# Oryza sativa Os12g0277500 (Os12g0277500 protein)

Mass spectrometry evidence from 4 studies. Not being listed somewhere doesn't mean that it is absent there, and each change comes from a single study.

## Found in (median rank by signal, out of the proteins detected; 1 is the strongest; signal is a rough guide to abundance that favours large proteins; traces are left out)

seedling | #55 of 4200 (1 study)
seed | #780 of 6000 (1 study)
cultured cells | #990 of 1900 (1 study)

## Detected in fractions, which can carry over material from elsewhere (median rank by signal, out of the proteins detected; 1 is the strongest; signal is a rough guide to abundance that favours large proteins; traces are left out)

mature grain, starch granules | #170 of 1200 (1 study)